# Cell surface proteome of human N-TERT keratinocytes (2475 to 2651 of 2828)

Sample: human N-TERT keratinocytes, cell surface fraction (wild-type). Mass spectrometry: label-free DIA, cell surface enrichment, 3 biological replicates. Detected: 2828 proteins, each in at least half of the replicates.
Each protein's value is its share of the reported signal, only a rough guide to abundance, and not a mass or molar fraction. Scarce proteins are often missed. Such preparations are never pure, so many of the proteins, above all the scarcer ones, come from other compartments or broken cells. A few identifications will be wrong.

| Rank | Gene | Protein name | Abundance (ppm) | Seen in | Annotated in |
| --- | --- | --- | --- | --- | --- |
| 2475 | MTMR14 | Phosphatidylinositol-3,5-bisphosphate 3-phosphatase MTMR14 | 11 | 3/3 | cytoplasm |
| 2476 | FAM120A | Constitutive coactivator of PPAR-gamma-like protein 1 | 11 | 3/3 | cytoplasm and cell membrane |
| 2477 | EMC1 | ER membrane protein complex subunit 1 | 11 | 3/3 | endoplasmic reticulum |
| 2478 | ANXA3 | Annexin A3 | 11 | 3/3 |  |
| 2479 | AHCYL2 | Adenosylhomocysteinase 3 | 11 | 3/3 | cytoplasm and microsome |
| 2480 | ENPP1 | Ectonucleotide pyrophosphatase/phosphodiesterase family member 1 | 11 | 3/3 | cell membrane and basolateral cell membrane |
| 2481 | ARHGEF10 | Rho guanine nucleotide exchange factor 10 | 11 | 2/3 |  |
| 2482 | RIPK1 | Receptor-interacting serine/threonine-protein kinase 1 | 11 | 2/3 | cytoplasm and cell membrane |
| 2483 | BMPR1A | Bone morphogenetic protein receptor type-1A | 11 | 2/3 | cell membrane and cell surface |
| 2484 | EPN3 | Epsin-3 | 11 | 3/3 | cytoplasm and perinuclear region |
| 2485 | NONO | Non-POU domain-containing octamer-binding protein | 11 | 2/3 | nucleus and nucleolus |
| 2486 | PI4K2B | Phosphatidylinositol 4-kinase type 2-beta | 11 | 3/3 | cytoplasm and cytosol |
| 2487 | BLTP2 | Bridge-like lipid transfer protein family member 2 | 11 | 3/3 | cell membrane and endoplasmic reticulum |
| 2488 | RPL18A | Large ribosomal subunit protein eL20 | 11 | 3/3 | cytoplasm |
| 2489 | EIF3E | Eukaryotic translation initiation factor 3 subunit E | 11 | 3/3 | cytoplasm and nucleus |
| 2490 | RNF213 | E3 ubiquitin-protein ligase RNF213 | 11 | 3/3 | cytoplasm and cytosol |
| 2491 | DARS2 | Aspartate--tRNA ligase, mitochondrial | 11 | 3/3 | mitochondrion |
| 2492 | LACTB | Serine beta-lactamase-like protein LACTB, mitochondrial | 11 | 3/3 | mitochondrion |
| 2493 | ILK | Scaffold protein ILK | 11 | 2/3 | cell junction and focal adhesion |
| 2494 | SEC24A | Protein transport protein Sec24A | 11 | 3/3 | cytoplasmic vesicle and copii-coated vesicle membrane |
| 2495 | NR3C1 | Glucocorticoid receptor | 11 | 3/3 | cytoplasm and nucleus |
| 2496 | RRM1 | Ribonucleoside-diphosphate reductase large subunit | 11 | 2/3 | cytoplasm |
| 2497 | CSRP1 | Cysteine and glycine-rich protein 1 | 11 | 2/3 | nucleus |
| 2498 | TWF1 | Twinfilin-1 | 10 | 3/3 | cytoplasm and cytoskeleton |
| 2499 | PHLDA3 | Pleckstrin homology-like domain family A member 3 | 10 | 3/3 | cytoplasm and membrane |
| 2500 | CRYBG2 | Beta/gamma crystallin domain-containing protein 2 | 10 | 3/3 |  |
| 2501 | BAIAP2L1 | BAR/IMD domain-containing adapter protein 2-like 1 | 10 | 3/3 | cytoplasm and cytoskeleton |
| 2502 | RPL3 | Large ribosomal subunit protein uL3 | 10 | 2/3 | nucleus and nucleolus |
| 2503 | RABGGTA | Geranylgeranyl transferase type-2 subunit alpha | 10 | 2/3 |  |
| 2504 | FAM241A | Uncharacterized protein FAM241A | 10 | 3/3 | membrane |
| 2505 | ABCC10 | ATP-binding cassette sub-family C member 10 | 10 | 3/3 | cell membrane and basolateral cell membrane |
| 2506 | HEATR3 | HEAT repeat-containing protein 3 | 10 | 3/3 |  |
| 2507 | WDFY3 | WD repeat and FYVE domain-containing protein 3 | 10 | 3/3 | nucleus and cytoplasm |
| 2508 | YKT6 | Synaptobrevin homolog YKT6 | 10 | 3/3 | cytoplasm and cytosol |
| 2509 | TANC2 | Protein TANC2 | 10 | 3/3 | cell projection and dendritic spine |
| 2510 | YIPF3 | Protein YIPF3 | 10 | 2/3 | cell membrane and cytoplasm |
| 2511 | CWC15 | Spliceosome-associated protein CWC15 homolog | 10 | 3/3 | nucleus |
| 2512 | MX2 | Interferon-induced GTP-binding protein Mx2 | 10 | 3/3 | cytoplasm and nucleus |
| 2513 | PLEKHA1 | Pleckstrin homology domain-containing family A member 1 | 10 | 2/3 | cytoplasm and cell membrane |
| 2514 | SLFN5 | Schlafen family member 5 | 10 | 2/3 |  |
| 2515 | CPSF6 | Cleavage and polyadenylation specificity factor subunit 6 | 10 | 2/3 | nucleus and nucleoplasm |
| 2516 | SPRR2D/SPRR2A | Small proline-rich protein 2D | 10 | 3/3 | cytoplasm |
| 2517 | SAAL1 | Protein SAAL1 | 10 | 2/3 | nucleus |
| 2518 | TELO2 | Telomere length regulation protein TEL2 homolog | 10 | 2/3 | cytoplasm and membrane |
| 2519 | ATF7IP | Activating transcription factor 7-interacting protein 1 | 10 | 3/3 | nucleus |
| 2520 | NRDC | Nardilysin | 9.9 | 2/3 | mitochondrion and cell projection |
| 2521 | LEMD3 | Inner nuclear membrane protein Man1 | 9.9 | 2/3 | nucleus |
| 2522 | PHAX | Phosphorylated adapter RNA export protein | 9.9 | 2/3 | nucleus and nucleoplasm |
| 2523 | DAGLB | Diacylglycerol lipase-beta | 9.9 | 3/3 | cell membrane |
| 2524 | PSPC1 | Paraspeckle component 1 | 9.9 | 2/3 | nucleus and nucleolus |
| 2525 | MCCC1 | Methylcrotonoyl-CoA carboxylase subunit alpha, mitochondrial | 9.8 | 3/3 | mitochondrion |
| 2526 | PUS7 | Pseudouridylate synthase 7 homolog | 9.8 | 2/3 | nucleus |
| 2527 | TOM1 | Target of Myb1 membrane trafficking protein | 9.8 | 3/3 | cytoplasm and endosome membrane |
| 2528 | COPE | Coatomer subunit epsilon | 9.8 | 3/3 | cytoplasm and Golgi |
| 2529 | AIMP1 | Aminoacyl tRNA synthase complex-interacting multifunctional protein 1 | 9.8 | 2/3 | nucleus and cytoplasm |
| 2530 | ESD | S-formylglutathione hydrolase | 9.8 | 2/3 | cytoplasm and cytoplasmic vesicle |
| 2531 | COASY | Bifunctional coenzyme A synthase | 9.8 | 2/3 | cytoplasm and mitochondrion |
| 2532 | DPM1 | Dolichol-phosphate mannosyltransferase subunit 1 | 9.7 | 2/3 | endoplasmic reticulum |
| 2533 | HNRNPAB | Heterogeneous nuclear ribonucleoprotein A/B | 9.7 | 3/3 | nucleus and cytoplasm |
| 2534 | PALS1 | Protein PALS1 | 9.7 | 3/3 | Golgi and cell membrane |
| 2535 | TRIM32 | E3 ubiquitin-protein ligase TRIM32 | 9.7 | 3/3 | cytoplasm and mitochondrion |
| 2536 | CCBE1 | Collagen and calcium-binding EGF domain-containing protein 1 | 9.7 | 2/3 | secreted |
| 2537 | ABI1 | Abl interactor 1 | 9.7 | 2/3 | cytoplasm and nucleus |
| 2538 | GPC6 | Glypican-6 | 9.7 | 3/3 | cell membrane and secreted |
| 2539 | SNRNP40 | U5 small nuclear ribonucleoprotein 40 kDa protein | 9.6 | 2/3 | nucleus |
| 2540 | AKAP8L | A-kinase anchor protein 8-like | 9.6 | 3/3 | nucleus and pml body |
| 2541 | TMEM161A | Transmembrane protein 161A | 9.6 | 3/3 | membrane |
| 2542 | PIK3IP1 | Phosphoinositide-3-kinase-interacting protein 1 | 9.6 | 3/3 | cell membrane |
| 2543 | EXOG | Nuclease EXOG, mitochondrial | 9.6 | 3/3 | mitochondrion |
| 2544 | PCSK9 | Proprotein convertase subtilisin/kexin type 9 | 9.6 | 3/3 | cytoplasm and secreted |
| 2545 | PIK3R4 | Phosphoinositide 3-kinase regulatory subunit 4 | 9.5 | 3/3 | late endosome and cytoplasmic vesicle |
| 2546 | RAE1 | mRNA export factor RAE1 | 9.5 | 3/3 | cytoplasm and nucleus |
| 2547 | DTX3L | E3 ubiquitin-protein ligase DTX3L | 9.5 | 2/3 | cytoplasm and nucleus |
| 2548 | TWF2 | Twinfilin-2 | 9.3 | 2/3 | cytoplasm and cytoskeleton |
| 2549 | TIMM29 | Mitochondrial import inner membrane translocase subunit Tim29 | 9.3 | 2/3 | mitochondrion |
| 2550 | RPL7 | Large ribosomal subunit protein uL30 | 9.3 | 2/3 | cytoplasm |
| 2551 | TMEM168 | Transmembrane protein 168 | 9.2 | 3/3 | nucleus |
| 2552 | MINK1 | Misshapen-like kinase 1 | 9.2 | 3/3 | cytoplasm and postsynaptic density |
| 2553 | LMF2 | Lipase maturation factor 2 | 9.2 | 3/3 | endoplasmic reticulum |
| 2554 | CA9 | Carbonic anhydrase 9 | 9.2 | 2/3 | nucleus and nucleolus |
| 2555 | NADK2 | NAD kinase 2, mitochondrial | 9.2 | 3/3 | mitochondrion |
| 2556 | FMNL3 | Formin-like protein 3 | 9.2 | 2/3 | cytoplasm and cell membrane |
| 2557 | ADH5 | Alcohol dehydrogenase class-3 | 9.2 | 3/3 | cytoplasm |
| 2558 | RANBP3 | Ran-binding protein 3 | 9.2 | 2/3 | cytoplasm and nucleus |
| 2559 | YBX1 | Y-box-binding protein 1 | 9.2 | 2/3 | cytoplasm and nucleus |
| 2560 | MAP2K2/MAP2K1 | Dual specificity mitogen-activated protein kinase kinase 2 | 9.2 | 2/3 | cytoplasm and membrane |
| 2561 | TMOD2 | Tropomodulin-2 | 9.1 | 2/3 | cytoplasm and cytoskeleton |
| 2562 | CMTR1 | Cap-specific mRNA (nucleoside-2'-O-)-methyltransferase 1 | 9.1 | 2/3 | nucleus |
| 2563 | PTPRS | Receptor-type tyrosine-protein phosphatase S | 9.1 | 3/3 | cell membrane and cell projection |
| 2564 | TMTC3 | Protein O-mannosyl-transferase TMTC3 | 9.1 | 3/3 | membrane and endoplasmic reticulum |
| 2565 | SNRPD1 | Small nuclear ribonucleoprotein Sm D1 | 9.1 | 2/3 | cytoplasm and cytosol |
| 2566 | MCL1 | Induced myeloid leukemia cell differentiation protein Mcl-1 | 9.1 | 3/3 | membrane and cytoplasm |
| 2567 | RBBP7 | Histone-binding protein RBBP7 | 8.9 | 2/3 | nucleus |
| 2568 | NXN | Nucleoredoxin | 8.9 | 3/3 | cytoplasm and cytosol |
| 2569 | SMTN | Smoothelin | 8.9 | 2/3 | cytoplasm and cytoskeleton |
| 2570 | VASP | Vasodilator-stimulated phosphoprotein | 8.9 | 3/3 | cytoplasm and cytoskeleton |
| 2571 | AIP | AH receptor-interacting protein | 8.9 | 3/3 | cytoplasm |
| 2572 | CHD4 | Chromodomain-helicase-DNA-binding protein 4 | 8.8 | 3/3 | nucleus and cytoplasm |
| 2573 | PLCD1 | 1-phosphatidylinositol 4,5-bisphosphate phosphodiesterase delta-1 | 8.8 | 3/3 |  |
| 2574 | TRIOBP | TRIO and F-actin-binding protein | 8.8 | 2/3 | nucleus and cytoplasm |
| 2575 | DCAF7 | DDB1- and CUL4-associated factor 7 | 8.8 | 2/3 | cytoplasm and nucleus |
| 2576 | CCDC80 | Coiled-coil domain-containing protein 80 | 8.8 | 3/3 | secreted and extracellular space |
| 2577 | TRIO | Triple functional domain protein | 8.7 | 2/3 | cytoplasm and cell projection |
| 2578 | WDR36 | WD repeat-containing protein 36 | 8.7 | 3/3 | nucleus and nucleolus |
| 2579 | MLYCD | Malonyl-CoA decarboxylase, mitochondrial | 8.7 | 3/3 | cytoplasm and mitochondrion |
| 2580 | STXBP1 | Syntaxin-binding protein 1 | 8.7 | 2/3 | cytoplasm and cytosol |
| 2581 | SARS1 | Serine--tRNA ligase, cytoplasmic | 8.7 | 2/3 | cytoplasm and nucleus |
| 2582 | ABHD5 | 1-acylglycerol-3-phosphate O-acyltransferase ABHD5 | 8.7 | 3/3 | cytoplasm and lipid droplet |
| 2583 | SLC19A1 | Reduced folate transporter | 8.6 | 3/3 | cell membrane and apical cell membrane |
| 2584 | GDI2 | Rab GDP dissociation inhibitor beta | 8.6 | 3/3 | cytoplasm and membrane |
| 2585 | RPTOR | Regulatory-associated protein of mTOR | 8.6 | 2/3 | lysosome and cytoplasm |
| 2586 | SNX9 | Sorting nexin-9 | 8.6 | 3/3 | cytoplasmic vesicle membrane and cell membrane |
| 2587 | IGFBP3 | Insulin-like growth factor-binding protein 3 | 8.5 | 2/3 | secreted and nucleus |
| 2588 | MIB1 | E3 ubiquitin-protein ligase MIB1 | 8.5 | 3/3 | cytoplasm and cytoskeleton |
| 2589 | TACO1 | Translational activator of cytochrome c oxidase 1 | 8.5 | 2/3 | mitochondrion |
| 2590 | HTATIP2 | Protein HTATIP2 | 8.4 | 3/3 | cytoplasm |
| 2591 | TBCB | Tubulin-folding cofactor B | 8.4 | 3/3 | cytoplasm and cytoskeleton |
| 2592 | RPA1 | Replication protein A 70 kDa DNA-binding subunit | 8.4 | 2/3 | nucleus and pml body |
| 2593 | ITPK1 | Inositol-tetrakisphosphate 1-kinase | 8.4 | 2/3 |  |
| 2594 | UBAP1 | Ubiquitin-associated protein 1 | 8.4 | 2/3 | cytoplasm and cytosol |
| 2595 | RPS6KA4 | Ribosomal protein S6 kinase alpha-4 | 8.4 | 3/3 | nucleus |
| 2596 | PTBP1 | Polypyrimidine tract-binding protein 1 | 8.4 | 3/3 | nucleus |
| 2597 | PNPLA2 | Patatin-like phospholipase domain-containing protein 2 | 8.4 | 2/3 | lipid droplet and cell membrane |
| 2598 | APEX1 | DNA repair nuclease/redox regulator APEX1 | 8.4 | 2/3 | nucleus and nucleolus |
| 2599 | SRP72 | Signal recognition particle subunit SRP72 | 8.3 | 3/3 | cytoplasm and endoplasmic reticulum |
| 2600 | CHORDC1 | Cysteine and histidine-rich domain-containing protein 1 | 8.3 | 3/3 |  |
| 2601 | KIAA1217 | Sickle tail protein homolog | 8.3 | 3/3 | cytoplasm and cytoskeleton |
| 2602 | UBR1 | E3 ubiquitin-protein ligase UBR1 | 8.3 | 3/3 | cytoplasm and cytosol |
| 2603 | ASNS | Asparagine synthetase [glutamine-hydrolyzing] | 8.3 | 3/3 |  |
| 2604 | LTBP2 | Latent-transforming growth factor beta-binding protein 2 | 8.3 | 3/3 | secreted and extracellular space |
| 2605 | RUSC1 | AP-4 complex accessory subunit RUSC1 | 8.3 | 2/3 | cytoplasm and nucleus |
| 2606 | ADIPOR1 | Adiponectin receptor protein 1 | 8.3 | 3/3 | cell membrane |
| 2607 | MON2 | Protein MON2 homolog | 8.2 | 3/3 | early endosome membrane |
| 2608 | UBXN7 | UBX domain-containing protein 7 | 8.2 | 2/3 | nucleus |
| 2609 | SMARCA5 | SWI/SNF-related matrix-associated actin-dependent regulator of chromatin subfamily A member 5 | 8.2 | 2/3 | nucleus and chromosome |
| 2610 | NOSIP | Nitric oxide synthase-interacting protein | 8.2 | 2/3 | cytoplasm and nucleus |
| 2611 | PACSIN2 | Protein kinase C and casein kinase substrate in neurons protein 2 | 8.2 | 2/3 | cytoplasm and cytoskeleton |
| 2612 | ACAD8 | Isobutyryl-CoA dehydrogenase, mitochondrial | 8.1 | 3/3 | mitochondrion |
| 2613 | VPS26B | Vacuolar protein sorting-associated protein 26B | 8.1 | 3/3 | cytoplasm and membrane |
| 2614 | PHLDA1 | Pleckstrin homology-like domain family A member 1 | 8 | 3/3 | cytoplasm and cytoplasmic vesicle |
| 2615 | LUC7L3 | Luc7-like protein 3 | 8 | 3/3 | nucleus |
| 2616 | MYO1E | Unconventional myosin-Ie | 8 | 2/3 | cytoplasm and cytoskeleton |
| 2617 | TBC1D2B | TBC1 domain family member 2B | 8 | 3/3 | early endosome |
| 2618 | FOXRED1 | FAD-dependent oxidoreductase domain-containing protein 1 | 7.9 | 3/3 | mitochondrion |
| 2619 | HEATR6 | HEAT repeat-containing protein 6 | 7.9 | 3/3 |  |
| 2620 | MAGED2 | Melanoma-associated antigen D2 | 7.9 | 3/3 |  |
| 2621 | ERC1 | ELKS/Rab6-interacting/CAST family member 1 | 7.9 | 2/3 | cytoplasm and cytoskeleton |
| 2622 | EXT2 | Exostosin-2 | 7.9 | 3/3 | Golgi and endoplasmic reticulum |
| 2623 | MAN2B1 | Lysosomal alpha-mannosidase | 7.8 | 2/3 | lysosome |
| 2624 | BAG5 | BAG family molecular chaperone regulator 5 | 7.8 | 2/3 |  |
| 2625 | S1PR5 | Sphingosine 1-phosphate receptor 5 | 7.8 | 3/3 | cell membrane |
| 2626 | APPL1 | DCC-interacting protein 13-alpha | 7.8 | 3/3 | early endosome membrane and nucleus |
| 2627 | SELENOO | Protein adenylyltransferase SelO, mitochondrial | 7.8 | 2/3 | mitochondrion |
| 2628 | ERO1B | ERO1-like protein beta | 7.7 | 3/3 | endoplasmic reticulum |
| 2629 | ACSS2 | Acetyl-coenzyme A synthetase, cytoplasmic | 7.7 | 2/3 | cytoplasm and cytosol |
| 2630 | RPS10 | Small ribosomal subunit protein eS10 | 7.6 | 3/3 | cytoplasm and nucleus |
| 2631 | GAA | Lysosomal alpha-glucosidase | 7.6 | 3/3 | lysosome |
| 2632 | ABCC3 | ATP-binding cassette sub-family C member 3 | 7.5 | 2/3 | basolateral cell membrane and basal cell membrane |
| 2633 | SNX12 | Sorting nexin-12 | 7.5 | 3/3 | membrane |
| 2634 | HOOK1 | Protein Hook homolog 1 | 7.5 | 3/3 | cytoplasm and cytoskeleton |
| 2635 | SMU1 | WD40 repeat-containing protein SMU1 | 7.5 | 3/3 | cytoplasm and nucleus |
| 2636 | PES1 | Pescadillo homolog | 7.4 | 2/3 | nucleus and nucleolus |
| 2637 | COX6B1 | Cytochrome c oxidase subunit 6B1 | 7.4 | 2/3 | mitochondrion |
| 2638 | STUB1 | E3 ubiquitin-protein ligase CHIP | 7.4 | 2/3 | cytoplasm and nucleus |
| 2639 | SH2D5 | SH2 domain-containing protein 5 | 7.4 | 3/3 | postsynaptic density |
| 2640 | AKAP8 | A-kinase anchor protein 8 | 7.3 | 3/3 | nucleus and nucleolus |
| 2641 | FKBP4 | Peptidyl-prolyl cis-trans isomerase FKBP4 | 7.2 | 2/3 | cytoplasm and cytosol |
| 2642 | GLIPR1 | Glioma pathogenesis-related protein 1 | 7.2 | 2/3 | membrane |
| 2643 | EIF5B | Eukaryotic translation initiation factor 5B | 7.2 | 2/3 | cytoplasm |
| 2644 | GEMIN4 | Gem-associated protein 4 | 7.2 | 2/3 | cytoplasm and nucleus |
| 2645 | RAP1GDS1 | Rap1 GTPase-GDP dissociation stimulator 1 | 7.2 | 2/3 | cytoplasm and cytosol |
| 2646 | HGH1 | Protein HGH1 homolog | 7.2 | 3/3 |  |
| 2647 | VPS39 | Vam6/Vps39-like protein | 7.2 | 3/3 | cytoplasm and lysosome |
| 2648 | PRPSAP2 | Phosphoribosyl pyrophosphate synthase-associated protein 2 | 7.2 | 2/3 |  |
| 2649 | TRIM14 | Tripartite motif-containing protein 14 | 7.1 | 2/3 | mitochondrion and cytoplasmic vesicle |
| 2650 | TMPPE | Transmembrane protein with metallophosphoesterase domain | 7.1 | 3/3 | membrane |
| 2651 | BID | BH3-interacting domain death agonist | 7.1 | 2/3 | cytoplasm and mitochondrion |